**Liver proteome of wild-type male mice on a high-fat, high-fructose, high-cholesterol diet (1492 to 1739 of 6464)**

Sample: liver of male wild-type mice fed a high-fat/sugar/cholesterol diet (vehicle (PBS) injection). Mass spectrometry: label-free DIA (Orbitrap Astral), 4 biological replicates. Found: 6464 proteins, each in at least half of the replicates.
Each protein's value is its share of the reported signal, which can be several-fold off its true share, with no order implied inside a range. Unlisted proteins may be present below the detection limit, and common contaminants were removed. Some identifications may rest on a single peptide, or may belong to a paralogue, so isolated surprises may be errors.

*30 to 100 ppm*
* Abcb4, Phosphatidylcholine translocator ABCB4 [P21440]
* Abcc2, ATP-binding cassette sub-family C member 2 [Q8VI47]
* Abcg2, Broad substrate specificity ATP-binding cassette transporter ABCG2 [Q7TMS5]
* Acad10, Acyl-CoA dehydrogenase family member 10 [Q8K370]
* Acin1, Apoptotic chromatin condensation inducer in the nucleus [Q9JIX8]
* Adh4, All-trans-retinol dehydrogenase [NAD(+)] ADH4 [Q9QYY9]
* Adrm1, Proteasomal ubiquitin receptor ADRM1 [Q9JKV1]
* Ahnak, AHNAK nucleoprotein [E9Q616]
* Aimp2, Aminoacyl tRNA synthase complex-interacting multifunctional protein 2 [Q8R010]
* Alyref2, Aly/REF export factor 2 [Q9JJW6]
* Anxa1, Annexin A1 [P10107]
* Anxa3, Annexin A3 [O35639]
* Ap1m1, AP-1 complex subunit mu-1 [P35585]
* Ap2s1, AP-2 complex subunit sigma [P62743]
* Api5, Apoptosis inhibitor 5 [O35841]
* Aprt, Adenine phosphoribosyltransferase [P08030]
* Aqp9, Aquaporin-9 [Q9JJJ3]
* Arsb, Arylsulfatase B [P50429]
* Asah1, Acid ceramidase [Q9WV54]
* Atad1, Outer mitochondrial transmembrane helix translocase [Q9D5T0]
* Atl2, Atlastin-2 [Q6PA06]
* Bpgm, Bisphosphoglycerate mutase [P15327]
* Btf3, Transcription factor BTF3 [Q64152]
* C4b, Complement C4-B [P01029]
* Ca14, Carbonic anhydrase 14 [Q9WVT6]
* Capn2, Calpain-2 catalytic subunit [O08529]
* Cbx3, Chromobox protein homolog 3 [P23198]
* Cd68, Macrosialin [P31996]
* Ceacam1, Cell adhesion molecule CEACAM1 [P31809]
* Cgn, Cingulin [P59242]
* Ckb, Creatine kinase B-type [Q04447]
* Clec4f, C-type lectin domain family 4 member F [P70194]
* Cmas, N-acylneuraminate cytidylyltransferase [Q99KK2]
* Cnpy3, Protein canopy homolog 3 [Q9DAU1]
* Coa7, Cytochrome c oxidase assembly factor 7 [Q921H9]
* Col18a1, Collagen alpha-1(XVIII) chain [P39061]
* Col4a2, Collagen alpha-2(IV) chain [P08122]
* Cops3, COP9 signalosome complex subunit 3 [O88543]
* Cops4, COP9 signalosome complex subunit 4 [O88544]
* Coq7, NADPH-dependent 3-demethoxyubiquinone 3-hydroxylase, mitochondrial [P97478]
* Coro1c, Coronin-1C [Q9WUM4]
* Cpne1, Copine-1 [Q8C166]
* Creg1, Protein CREG1 [O88668]
* Creld2, Protein disulfide isomerase Creld2 [Q9CYA0]
* Crip1, Cysteine-rich protein 1 [P63254]
* Csde1, Cold shock domain-containing protein E1 [Q91W50]
* Cse1l, Exportin-2 [Q9ERK4]
* Ctnnb1, Catenin beta-1 [Q02248]
* Ctsc, Dipeptidyl peptidase 1 [P97821]
* Ctsf, Cathepsin F [Q9R013]
* Ctsl, Procathepsin L [P06797]
* Czib, CXXC motif containing zinc binding protein [Q8BHG2]
* Dcakd, Dephospho-CoA kinase domain-containing protein [Q8BHC4]
* Dcn, Decorin [P28654]
* Des, Desmin [P31001]
* Dlg1, Disks large homolog 1 [Q811D0]
* Dnajc11, DnaJ homolog subfamily C member 11 [Q5U458]
* Dnm2, Dynamin-2 [P39054]
* Dynlrb1, Dynein light chain roadblock-type 1 [P62627]
* Echdc1, Ethylmalonyl-CoA decarboxylase [Q9D9V3]
* Eif1, Eukaryotic translation initiation factor 1 [P48024]
* Eif3d, Eukaryotic translation initiation factor 3 subunit D [O70194]
* Eif3k, Eukaryotic translation initiation factor 3 subunit K [Q9DBZ5]
* Emc7, Endoplasmic reticulum membrane protein complex subunit 7 [Q9EP72]
* Emc8, ER membrane protein complex subunit 8 [O70378]
* Emilin1, EMILIN-1 [Q99K41]
* Epb41, Protein 4.1 [P48193]
* Eps8l2, Epidermal growth factor receptor kinase substrate 8-like protein 2 [Q99K30]
* Etnk2, Ethanolamine kinase 2 [A7MCT6]
* Fabp5, Fatty acid-binding protein 5 [Q05816]
* Fads1, Acyl-CoA (8-3)-desaturase [Q920L1]
* Faf2, FAS-associated factor 2 [Q3TDN2]
* FAM120A, Constitutive coactivator of PPAR-gamma-like protein 1 [Q6A0A9]
* Fdps, Farnesyl pyrophosphate synthase [Q920E5]
* Fkbp8, Peptidyl-prolyl cis-trans isomerase FKBP8 [O35465]
* Flad1, FAD synthase [Q8R123]
* Fubp1, Far upstream element-binding protein 1 [Q91WJ8]
* G3bp2, Ras GTPase-activating protein-binding protein 2 [P97379]
* Gabarap, Gamma-aminobutyric acid receptor-associated protein [Q9DCD6]
* Gale, UDP-glucose 4-epimerase [Q8R059]
* Galt, Galactose-1-phosphate uridylyltransferase [Q03249]
* Gart, Trifunctional purine biosynthetic protein adenosine-3 [Q64737]
* Gatad2a, Transcriptional repressor p66 alpha [Q8CHY6]
* Gchfr, GTP cyclohydrolase 1 feedback regulatory protein [P99025]
* Get3, ATPase GET3 [O54984]
* Gimap4, GTPase IMAP family member 4 [Q99JY3]
* Gmfb, Glia maturation factor beta [Q9CQI3]
* Gmps, GMP synthase [glutamine-hydrolyzing] [Q3THK7]
* Gng12, Guanine nucleotide-binding protein G(I)/G(S)/G(O) subunit gamma-12 [Q9DAS9]
* Gnpnat1, Glucosamine 6-phosphate N-acetyltransferase [Q9JK38]
* Grb2, Growth factor receptor-bound protein 2 [Q60631]
* Gsdmd, Gasdermin-D [Q9D8T2]
* H2-Q10, H-2 class I histocompatibility antigen, Q10 alpha chain [P01898]
* Hdhd5, Haloacid dehalogenase-like hydrolase domain-containing 5 [Q91WM2]
* Higd1a, HIG1 domain family member 1A, mitochondrial [Q9JLR9]
* Hmbs, Porphobilinogen deaminase [P22907]
* Hmgb2, High mobility group protein B2 [P30681]
* Hnrnph2, Heterogeneous nuclear ribonucleoprotein H2 [P70333]
* Hnrnpul2, Heterogeneous nuclear ribonucleoprotein U-like protein 2 [Q00PI9]
* Hsd3b7, 3 beta-hydroxysteroid dehydrogenase type 7 [Q9EQC1]
* Hspb8, Heat shock protein beta-8 [Q9JK92]
* Hsph1, Heat shock protein 105 kDa [Q61699]
* Idh3g, Isocitrate dehydrogenase [NAD] subunit gamma 1, mitochondrial [P70404]
* Ifi35, Interferon-induced 35 kDa protein homolog [Q9D8C4]
* Ifitm3, Interferon-induced transmembrane protein 3 [Q9CQW9]
* Ighm, Immunoglobulin heavy constant mu [P01872]
* Ist1, IST1 homolog [Q9CX00]
* Itih4, Inter alpha-trypsin inhibitor, heavy chain 4 [A6X935]
* Kgd4, Alpha-ketoglutarate dehydrogenase component 4 [Q9CQX8]
* Kif5b, Kinesin-1 heavy chain [Q61768]
* Kpna3, Importin subunit alpha-4 [O35344]
* Lars1, Leucine--tRNA ligase, cytoplasmic [Q8BMJ2]
* Lin7a, Protein lin-7 homolog A [Q8JZS0]
* Magt1, Dolichyl-diphosphooligosaccharide--protein glycosyltransferase subunit MAGT1 [Q9CQY5]
* Map4, Microtubule-associated protein 4 [P27546]
* Mapk1, Mitogen-activated protein kinase 1 [P63085]
* Mapre1, Microtubule-associated protein RP/EB family member 1 [Q61166]
* Mat2b, Methionine adenosyltransferase 2 subunit beta [Q99LB6]
* Mbl2, Mannose-binding protein C [P41317]
* Memo1, Protein MEMO1 [Q91VH6]
* Metap2, Methionine aminopeptidase 2 [O08663]
* Mindy1, Ubiquitin carboxyl-terminal hydrolase MINDY-1 [Q76LS9]
* Mocs3, Adenylyltransferase and sulfurtransferase MOCS3 [A2BDX3]
* Mrc1, Macrophage mannose receptor 1 [Q61830]
* Mri1, Methylthioribose-1-phosphate isomerase [Q9CQT1]
* Mrpl11, Large ribosomal subunit protein uL11m [Q9CQF0]
* Mtap, S-methyl-5'-thioadenosine phosphorylase [Q9CQ65]
* Mthfsl, 5-formyltetrahydrofolate cyclo-ligase [L7N466]
* Mycbp, c-Myc-binding protein [Q9EQS3]
* Myg1, MYG1 exonuclease [Q9JK81]
* Mylk, Myosin light chain kinase, smooth muscle [Q6PDN3]
* Myo1b, Unconventional myosin-Ib [P46735]
* Nans, N-acetylneuraminate-9-phosphate synthase [Q99J77]
* Napa, Alpha-soluble NSF attachment protein [Q9DB05]
* Nat2, Arylamine N-acetyltransferase 2 [P50295]
* Ncln, BOS complex subunit NCLN [Q8VCM8]
* Ndufaf2, NADH dehydrogenase [ubiquinone] 1 alpha subcomplex assembly factor 2 [Q59J78]
* Ndufb6, NADH dehydrogenase [ubiquinone] 1 beta subcomplex subunit 6 [Q3UIU2]
* Necap1, Adaptin ear-binding coat-associated protein 1 [Q9CR95]
* Nfs1, Cysteine desulfurase [Q9Z1J3]
* Nfu1, NFU1 iron-sulfur cluster scaffold homolog, mitochondrial [Q9QZ23]
* Nop56, Nucleolar protein 56 [Q9D6Z1]
* Nploc4, Nuclear protein localization protein 4 homolog [P60670]
* Nrdc, Nardilysin [Q8BHG1]
* Ociad2, OCIA domain-containing protein 2 [Q9D8W7]
* Ogfr, Opioid growth factor receptor [Q99PG2]
* Otub1, Ubiquitin thioesterase OTUB1 [Q7TQI3]
* Oxsr1, Serine/threonine-protein kinase OSR1 [Q6P9R2]
* Pacsin3, Protein kinase C and casein kinase II substrate protein 3 [Q99JB8]
* Pak2, Serine/threonine-protein kinase PAK 2 [Q8CIN4]
* Pals2, Protein PALS2 [Q9JLB0]
* Pam16, Mitochondrial import inner membrane translocase subunit TIM16 [Q9CQV1]
* Parva, Alpha-parvin [Q9EPC1]
* Pcdh1, Protocadherin 1 [Q8CFX3]
* Pcnp, PEST proteolytic signal-containing nuclear protein [Q6P8I4]
* Pdcd5, Programmed cell death protein 5 [P56812]
* Pdcd6, Programmed cell death protein 6 [P12815]
* Pdxdc1, Pyridoxal-dependent decarboxylase domain-containing protein 1 [Q99K01]
* Pgghg, Protein-glucosylgalactosylhydroxylysine glucosidase [Q8BP56]
* Pgp, Glycerol-3-phosphate phosphatase [Q8CHP8]
* Phyhd1, Phytanoyl-CoA dioxygenase domain-containing protein 1 [Q9DB26]
* Pik3r1, Phosphatidylinositol 3-kinase regulatory subunit alpha [P26450]
* Pitpnb, Phosphatidylinositol transfer protein beta isoform [P53811]
* Plch1, 1-phosphatidylinositol 4,5-bisphosphate phosphodiesterase eta-1 [Q4KWH5]
* Plin3, Perilipin-3 [Q9DBG5]
* Poldip3, Polymerase delta-interacting protein 3 [Q8BG81]
* Ppbp, Chemokine subfamily B Cys-X-Cys [Q9EQI5]
* Ppp1ca, Serine/threonine-protein phosphatase PP1-alpha catalytic subunit [P62137]
* Ppp1r7, Protein phosphatase 1 regulatory subunit 7 [Q3UM45]
* Prxl2a, Peroxiredoxin-like 2A [Q9CYH2]
* Psmb8, Proteasome subunit beta type-8 [P28063]
* Psmd5, 26S proteasome non-ATPase regulatory subunit 5 [Q8BJY1]
* Qars1, Glutamine--tRNA ligase [Q8BML9]
* Rab5b, Ras-related protein Rab-5B [P61021]
* Rab8a, Ras-related protein Rab-8A [P55258]
* Rbm14, RNA-binding protein 14 [Q8C2Q3]
* Rmdn2, Regulator of microtubule dynamics protein 2 [Q8BSE0]
* Rnaseh2a, Ribonuclease H2 subunit A [Q9CWY8]
* Rtn4, Reticulon-4 [Q99P72]
* Ruvbl1, RuvB-like 1 [P60122]
* S100a10, Protein S100-A10 [P08207]
* S100a9, Protein S100-A9 [P31725]
* Sap18, Histone deacetylase complex subunit SAP18 [O55128]
* Scd1, Acyl-CoA desaturase 1 [P13516]
* Sco1, Protein SCO1 homolog, mitochondrial [Q5SUC9]
* Scpep1, Retinoid-inducible serine carboxypeptidase [Q920A5]
* Scrn3, Secernin-3 [Q3TMH2]
* Sdf2l1, Stromal cell-derived factor 2-like protein 1 [Q9ESP1]
* Sdhc, Succinate dehydrogenase cytochrome b560 subunit, mitochondrial [Q9CZB0]
* Sec16a, Protein transport protein Sec16A [E9QAT4]
* Sec62, Translocation protein SEC62 [Q8BU14]
* Sephs1, Selenide, water dikinase 1 [Q8BH69]
* Septin9, Septin-9 [Q80UG5]
* Sf1, Splicing factor 1 [Q64213]
* Sf3a1, Splicing factor 3A subunit 1 [Q8K4Z5]
* Sf3b2, Splicing factor 3B subunit 2 [Q3UJB0]
* Sf3b3, Splicing factor 3B subunit 3 [Q921M3]
* Sgta, Small glutamine-rich tetratricopeptide repeat-containing protein alpha [Q8BJU0]
* Sirt5, NAD-dependent protein deacylase sirtuin-5, mitochondrial [Q8K2C6]
* Slc25a42, Mitochondrial coenzyme A transporter SLC25A42 [Q8R0Y8]
* Slc67a1, Solute carrier family 22 member 18 [Q78KK3]
* Snrnp70, U1 small nuclear ribonucleoprotein 70 kDa [Q62376]
* Snrpa, U1 small nuclear ribonucleoprotein A [Q62189]
* Snrpa1, U2 small nuclear ribonucleoprotein A' [P57784]
* Snrpb/Snrpn, Small nuclear ribonucleoprotein-associated protein B [P27048]
* Snx9, Sorting nexin-9 [Q91VH2]
* Sorbs1, Sorbin and SH3 domain-containing protein 1 [Q62417]
* Spcs3, Signal peptidase complex subunit 3 [Q6ZWQ7]
* Spta1, Spectrin alpha chain, erythrocytic 1 [P08032]
* Srp72, Signal recognition particle subunit SRP72 [F8VQC1]
* Srprb, Signal recognition particle receptor subunit beta [P47758]
* Srrt, Serrate RNA effector molecule homolog [Q99MR6]
* Ssbp1, Single-stranded DNA-binding protein, mitochondrial [Q9CYR0]
* Steap4, Metalloreductase STEAP4 [Q923B6]
* Sts, Steryl-sulfatase [P50427]
* Sult1b1, Sulfotransferase 1B1 [Q9QWG7]
* Tamm41, Phosphatidate cytidylyltransferase, mitochondrial [Q3TUH1]
* Tapbp, Tapasin [Q9R233]
* Tcerg1, Transcription elongation regulator 1 [Q8CGF7]
* Tefm, Transcription elongation factor, mitochondrial [Q5SSK3]
* Thrap3, Thyroid hormone receptor-associated protein 3 [Q569Z6]
* Timm17b, Mitochondrial import inner membrane translocase subunit Tim17-B [Q9Z0V7]
* Tmed7, Transmembrane emp24 domain-containing protein 7 [D3YZZ5]
* Tmem126a, Transmembrane protein 126A [Q9D8Y1]
* Tmem14c, Transmembrane protein 14C [Q9CQN6]
* Tmem214, Transmembrane protein 214 [Q8BM55]
* Tmod3, Tropomodulin-3 [Q9JHJ0]
* Tmpo, Lamina-associated polypeptide 2, isoforms alpha/zeta [Q61033]
* Tmprss7, Transmembrane protease serine 7 [Q8BIK6]
* Tnpo1, Transportin-1 [Q8BFY9]
* Tor1aip2, Torsin-1A-interacting protein 2 [Q8BYU6]
* Tpd52, Tumor protein D52 [Q62393]
* Txn2, Thioredoxin, mitochondrial [P97493]
* Txnrd2, Thioredoxin reductase 2, mitochondrial [Q9JLT4]
* U2af2, Splicing factor U2AF 65 kDa subunit [P26369]
* Ube2d3, Ubiquitin-conjugating enzyme E2 D3 [P61079]
* Uchl3, Ubiquitin carboxyl-terminal hydrolase isozyme L3 [Q9JKB1]
* Ufd1, Ubiquitin recognition factor in ER-associated degradation protein 1 [P70362]
* Ufl1, E3 UFM1-protein ligase 1 [Q8CCJ3]
* Upf1, Regulator of nonsense transcripts 1 [Q9EPU0]
* Upp2, Uridine phosphorylase 2 [Q8CGR7]
* Usp10, Ubiquitin carboxyl-terminal hydrolase 10 [P52479]
* Vat1, Synaptic vesicle membrane protein VAT-1 homolog [Q62465]
* Vps4b, Vacuolar protein sorting-associated protein 4B [P46467]
* Wasl, Actin nucleation-promoting factor WASL [Q91YD9]
* Zc3hav1, Zinc finger CCCH-type antiviral protein 1 [Q3UPF5]
* Zglp1, GATA-type zinc finger protein 1 [Q1WG82]
* Zyx, Zyxin [Q62523]